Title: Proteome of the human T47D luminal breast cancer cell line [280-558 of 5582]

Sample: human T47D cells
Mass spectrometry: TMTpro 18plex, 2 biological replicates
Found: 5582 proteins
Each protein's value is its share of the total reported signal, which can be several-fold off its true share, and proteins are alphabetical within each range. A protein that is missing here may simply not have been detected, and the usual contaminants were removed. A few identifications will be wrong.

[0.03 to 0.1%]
ABCE1 (ATP-binding cassette sub-family E member 1)
ACAP2 (Arf-GAP with coiled-coil, ANK repeat and PH domain-containing protein 2)
ACOT1 (Acyl-coenzyme A thioesterase 1)
ACTN1 (Alpha-actinin-1)
ACTN4 (Alpha-actinin-4)
ADK (Adenosine kinase)
AGL (Glycogen debranching enzyme)
AHSA1 (Activator of 90 kDa heat shock protein ATPase homolog 1)
AIFM1 (Apoptosis-inducing factor 1, mitochondrial)
AIMP1 (Aminoacyl tRNA synthase complex-interacting multifunctional protein 1)
AP1G1 (AP-1 complex subunit gamma-1)
APRT (Adenine phosphoribosyltransferase)
AQR (RNA helicase aquarius)
ARF6 (ADP-ribosylation factor 6)
ARFGAP2 (ADP-ribosylation factor GTPase-activating protein 2)
ARFGEF1 (Brefeldin A-inhibited guanine nucleotide-exchange protein 1)
ARMT1 (Damage-control phosphatase ARMT1)
ARPC2 (Actin-related protein 2/3 complex subunit 2)
ASCC3 (Activating signal cointegrator 1 complex subunit 3)
ASS1 (Argininosuccinate synthase)
ATP1A1 (Sodium/potassium-transporting ATPase subunit alpha-1)
BAIAP2 (BAR/IMD domain-containing adapter protein 2)
BAZ1B (Tyrosine-protein kinase BAZ1B)
BCHE (Cholinesterase)
BIRC6 (Dual E2 ubiquitin-conjugating enzyme/E3 ubiquitin-protein ligase BIRC6)
BLVRA (Biliverdin reductase A)
BZW2 (eIF5-mimic protein 1)
CANX (Calnexin)
CAP1 (Adenylyl cyclase-associated protein 1)
CAPN1 (Calpain-1 catalytic subunit)
CAT (Catalase)
CD2AP (CD2-associated protein)
CDC42 (Cell division control protein 42 homolog)
CKAP4 (Cytoskeleton-associated protein 4)
CKMT1A (Creatine kinase U-type, mitochondrial)
CLIC1 (Chloride intracellular channel protein 1)
CLUH (Clustered mitochondria protein homolog)
CNDP2 (Cytosolic non-specific dipeptidase)
COPG1 (Coatomer subunit gamma-1)
COPG2 (Coatomer subunit gamma-2)
CORO1B (Coronin-1B)
CPD (Carboxypeptidase D)
CPT1A (Carnitine O-palmitoyltransferase 1, liver isoform)
CRABP2 (Cellular retinoic acid-binding protein 2)
CS (Citrate synthase, mitochondrial)
CTNNB1 (Catenin beta-1)
CTNND1 (Catenin delta-1)
CTPS2 (CTP synthase 2)
CUL3 (Cullin-3)
CUL5 (Cullin-5)
DARS1 (Aspartate--tRNA ligase, cytoplasmic)
DCTN2 (Dynactin subunit 2)
DCUN1D1 (DCN1-like protein 1)
DDX23 (Probable ATP-dependent RNA helicase DDX23)
DDX24 (ATP-dependent RNA helicase DDX24)
DDX27 (Probable ATP-dependent RNA helicase DDX27)
DDX3X (ATP-dependent RNA helicase DDX3X)
DDX46 (Probable ATP-dependent RNA helicase DDX46)
DDX6 (Probable ATP-dependent RNA helicase DDX6)
DHTKD1 (2-oxoadipate dehydrogenase complex component E1)
DHX15 (ATP-dependent RNA helicase DHX15)
DHX29 (ATP-dependent RNA helicase DHX29)
DHX30 (ATP-dependent RNA helicase DHX30)
DIDO1 (Death-inducer obliterator 1)
DNAJC13 (DnaJ homolog subfamily C member 13)
DNM2 (Dynamin-2)
DNMT1 (DNA (cytosine-5)-methyltransferase 1)
DPP3 (Dipeptidyl peptidase 3)
DST (Dystonin)
DSTN (Destrin)
DYNC1LI1 (Cytoplasmic dynein 1 light intermediate chain 1)
ECH1 (Delta(3,5)-Delta(2,4)-dienoyl-CoA isomerase, mitochondrial)
ECHS1 (Enoyl-CoA hydratase, mitochondrial)
EDC4 (Enhancer of mRNA-decapping protein 4)
EEF1A2 (Elongation factor 1-alpha 2)
EEF1D (Elongation factor 1-delta)
EHD1 (EH domain-containing protein 1)
EIF2A (Eukaryotic translation initiation factor 2A)
EIF2B1 (Translation initiation factor eIF2B subunit alpha)
EIF2S1 (Eukaryotic translation initiation factor 2 subunit 1)
EIF2S2 (Eukaryotic translation initiation factor 2 subunit 2)
EIF2S3 (Eukaryotic translation initiation factor 2 subunit 3)
EIF3B (Eukaryotic translation initiation factor 3 subunit B)
EIF3CL (Eukaryotic translation initiation factor 3 subunit C-like protein)
EIF3E (Eukaryotic translation initiation factor 3 subunit E)
EIF3M (Eukaryotic translation initiation factor 3 subunit M)
EIF4A3 (Eukaryotic initiation factor 4A-III)
EMC1 (ER membrane protein complex subunit 1)
EPS15L1 (Epidermal growth factor receptor substrate 15-like 1)
ESYT1 (Extended synaptotagmin-1)
ESYT2 (Extended synaptotagmin-2)
ETFB (Electron transfer flavoprotein subunit beta)
EXOC4 (Exocyst complex component 4)
EZR (Ezrin)
FARSB (Phenylalanine--tRNA ligase beta subunit)
FEN1 (Flap endonuclease 1)
FH (Fumarate hydratase, mitochondrial)
FLII (Protein flightless-1 homolog)
GAA (Lysosomal alpha-glucosidase)
GAPVD1 (GTPase-activating protein and VPS9 domain-containing protein 1)
GBF1 (Golgi-specific brefeldin A-resistance guanine nucleotide exchange factor 1)
GEMIN5 (Gem-associated protein 5)
GOT2 (Aspartate aminotransferase, mitochondrial)
GPD1L (Glycerol-3-phosphate dehydrogenase 1-like protein)
GPI (Glucose-6-phosphate isomerase)
GSPT1 (Eukaryotic peptide chain release factor GTP-binding subunit ERF3A)
GSTZ1 (Maleylacetoacetate isomerase)
GTF3C1 (General transcription factor 3C polypeptide 1)
H1-2 (Histone H1.2)
H1-3 (Histone H1.3)
H1-4 (Histone H1.4)
HADH (Hydroxyacyl-coenzyme A dehydrogenase, mitochondrial)
HCFC1 (Host cell factor 1)
HEXB (Beta-hexosaminidase subunit beta)
HID1 (Protein HID1)
HNRNPD (Heterogeneous nuclear ribonucleoprotein D0)
HNRNPDL (Heterogeneous nuclear ribonucleoprotein D-like)
HNRNPUL2 (Heterogeneous nuclear ribonucleoprotein U-like protein 2)
HP1BP3 (Heterochromatin protein 1-binding protein 3)
HSDL2 (Hydroxysteroid dehydrogenase-like protein 2)
HSPE1 (10 kDa heat shock protein, mitochondrial)
HSPH1 (Heat shock protein 105 kDa)
HTT (Huntingtin)
IARS1 (Isoleucine--tRNA ligase, cytoplasmic)
IDE (Insulin-degrading enzyme)
IGF2R (Cation-independent mannose-6-phosphate receptor)
ILF2 (Interleukin enhancer-binding factor 2)
ILF3 (Interleukin enhancer-binding factor 3)
INTS1 (Integrator complex subunit 1)
IPO4 (Importin-4)
IPO7 (Importin-7)
IPO9 (Importin-9)
ITPA (Inosine triphosphate pyrophosphatase)
KHSRP (Far upstream element-binding protein 2)
KIF5B (Kinesin-1 heavy chain)
KNTC1 (Kinetochore-associated protein 1)
LARP1 (La-related protein 1)
LIG3 (DNA ligase 3)
LMNB1 (Lamin-B1)
LNPEP (Leucyl-cystinyl aminopeptidase)
LRRC59 (Leucine-rich repeat-containing protein 59)
LTA4H (Leukotriene A-4 hydrolase)
MAGED2 (Melanoma-associated antigen D2)
MAP4 (Microtubule-associated protein 4)
MARS1 (Methionine--tRNA ligase, cytoplasmic)
MATR3 (Matrin-3)
MCCC2 (Methylcrotonoyl-CoA carboxylase beta chain, mitochondrial)
MCM3 (DNA replication licensing factor MCM3)
MCM4 (DNA replication licensing factor MCM4)
MCM6 (DNA replication licensing factor MCM6)
MCMBP (Mini-chromosome maintenance complex-binding protein)
MDN1 (Midasin)
MMS19 (MMS19 nucleotide excision repair protein homolog)
MRE11 (Double-strand break repair protein MRE11)
MRPS27 (Small ribosomal subunit protein mS27)
MSH6 (DNA mismatch repair protein Msh6)
MTREX (Exosome RNA helicase MTR4)
MUC1 (Mucin-1)
MYBBP1A (Myb-binding protein 1A)
MYH10 (Myosin-10)
MYH14 (Myosin-14)
NAA15 (N-alpha-acetyltransferase 15, NatA auxiliary subunit)
NAT10 (RNA cytidine acetyltransferase)
NCAPG (Condensin complex subunit 3)
NCKAP1 (Nck-associated protein 1)
NME1 (Nucleoside diphosphate kinase A)
NME2 (Nucleoside diphosphate kinase B)
NOC3L (Nucleolar complex protein 3 homolog)
NOMO2 (BOS complex subunit NOMO2)
NONO (Non-POU domain-containing octamer-binding protein)
NRDC (Nardilysin)
NSUN2 (RNA cytosine C(5)-methyltransferase NSUN2)
NUP155 (Nuclear pore complex protein Nup155)
NUP160 (Nuclear pore complex protein Nup160)
NUP210 (Nuclear pore membrane glycoprotein 210)
NUP93 (Nuclear pore complex protein Nup93)
NUP98 (Nuclear pore complex protein Nup98-Nup96)
OGA (Protein O-GlcNAcase)
OGT (UDP-N-acetylglucosamine--peptide N-acetylglucosaminyltransferase 110 kDa subunit)
OLA1 (Obg-like ATPase 1)
OTUB1 (Ubiquitin thioesterase OTUB1)
PABPC1 (Polyadenylate-binding protein 1)
PARK7 (Parkinson disease protein 7)
PCBP1 (Poly(rC)-binding protein 1)
PCBP2 (Poly(rC)-binding protein 2)
PDS5B (Sister chromatid cohesion protein PDS5 homolog B)
PDXDC1 (Pyridoxal-dependent decarboxylase domain-containing protein 1)
PFKM (ATP-dependent 6-phosphofructokinase, muscle type)
PGD (6-phosphogluconate dehydrogenase, decarboxylating)
PHGDH (D-3-phosphoglycerate dehydrogenase)
PIK3R4 (Phosphoinositide 3-kinase regulatory subunit 4)
PNP (Purine nucleoside phosphorylase)
POLR2A (DNA-directed RNA polymerase II subunit RPB1)
POLR2B (DNA-directed RNA polymerase II subunit RPB2)
PPIF (Peptidyl-prolyl cis-trans isomerase F, mitochondrial)
PPME1 (Protein phosphatase methylesterase 1)
PPP6R3 (Serine/threonine-protein phosphatase 6 regulatory subunit 3)
PPT1 (Palmitoyl-protein thioesterase 1)
PRDX2 (Peroxiredoxin-2)
PRDX3 (Thioredoxin-dependent peroxide reductase, mitochondrial)
PRKCSH (Glucosidase 2 subunit beta)
PRPF6 (Pre-mRNA-processing factor 6)
PSMC3 (26S proteasome regulatory subunit 6A)
PSMD13 (26S proteasome non-ATPase regulatory subunit 13)
PSMD3 (26S proteasome non-ATPase regulatory subunit 3)
PSME1 (Proteasome activator complex subunit 1)
PSME3 (Proteasome activator complex subunit 3)
PUF60 (Poly(U)-binding-splicing factor PUF60)
PYGB (Glycogen phosphorylase, brain form)
RAN (GTP-binding nuclear protein Ran)
RANGAP1 (Ran GTPase-activating protein 1)
RB1 (Retinoblastoma-associated protein)
RBM12 (RNA-binding protein 12)
RBM25 (RNA-binding protein 25)
RNH1 (Ribonuclease inhibitor)
RNPEP (Aminopeptidase B)
RPA1 (Replication protein A 70 kDa DNA-binding subunit)
RPL10A (Large ribosomal subunit protein uL1)
RPL11 (Large ribosomal subunit protein uL5)
RPL12 (Large ribosomal subunit protein uL11)
RPL18 (Large ribosomal subunit protein eL18)
RPL23 (Large ribosomal subunit protein uL14)
RPL24 (Large ribosomal subunit protein eL24)
RPL28 (Large ribosomal subunit protein eL28)
RPL3 (Large ribosomal subunit protein uL3)
RPL6 (Large ribosomal subunit protein eL6)
RPL8 (Large ribosomal subunit protein uL2)
RPS11 (Small ribosomal subunit protein uS17)
RPS12 (Small ribosomal subunit protein eS12)
RPS13 (Small ribosomal subunit protein uS15)
RPS19 (Small ribosomal subunit protein eS19)
RRM1 (Ribonucleoside-diphosphate reductase large subunit)
RSL1D1 (Ribosomal L1 domain-containing protein 1)
SCP2 (Sterol carrier protein 2)
SEC31A (Protein transport protein Sec31A)
SERPINH1 (Serpin H1)
SHMT1 (Serine hydroxymethyltransferase, cytosolic)
SHMT2 (Serine hydroxymethyltransferase, mitochondrial)
SHTN1 (Shootin-1)
SKIC3 (Superkiller complex protein 3)
SLC25A13 (Electrogenic aspartate/glutamate antiporter SLC25A13, mitochondrial)
SMC3 (Structural maintenance of chromosomes protein 3)
SMCHD1 (Structural maintenance of chromosomes flexible hinge domain-containing protein 1)
SPR (Sepiapterin reductase)
SPTBN1 (Spectrin beta chain, non-erythrocytic 1)
SPTBN2 (Spectrin beta chain, non-erythrocytic 2)
SQOR (Sulfide:quinone oxidoreductase, mitochondrial)
SRP54 (Signal recognition particle subunit SRP54)
SRRT (Serrate RNA effector molecule homolog)
SSB (Lupus La protein)
ST13 (Hsc70-interacting protein)
STRBP (Spermatid perinuclear RNA-binding protein)
SUCLG2 (Succinate--CoA ligase [GDP-forming] subunit beta, mitochondrial)
SYMPK (Symplekin)
TBCD (Tubulin-specific chaperone D)
THOC2 (THO complex subunit 2)
TNPO1 (Transportin-1)
TOP1 (DNA topoisomerase 1)
TPP2 (Tripeptidyl-peptidase 2)
TPX2 (Targeting protein for Xklp2)
TRAP1 (Heat shock protein 75 kDa, mitochondrial)
TRIM25 (E3 ubiquitin/ISG15 ligase TRIM25)
TUBB (Tubulin beta chain)
TUFM (Elongation factor Tu, mitochondrial)
TXNRD1 (Thioredoxin reductase 1, cytoplasmic)
U2SURP (U2 snRNP-associated SURP motif-containing protein)
UBE2O ((E3-independent) E2 ubiquitin-conjugating enzyme)
UGGT1 (UDP-glucose:glycoprotein glucosyltransferase 1)
UNC45A (Protein unc-45 homolog A)
UPF1 (Regulator of nonsense transcripts 1)
USP7 (Ubiquitin carboxyl-terminal hydrolase 7)
USP9X (Ubiquitin carboxyl-terminal hydrolase 9X)
UTP20 (Small subunit processome component 20 homolog)
UTRN (Utrophin)
VPS13C (Intermembrane lipid transfer protein VPS13C)
WDR1 (WD repeat-containing protein 1)
WDR3 (WD repeat-containing protein 3)
XRN2 (5'-3' exoribonuclease 2)
YWHAE (14-3-3 protein epsilon)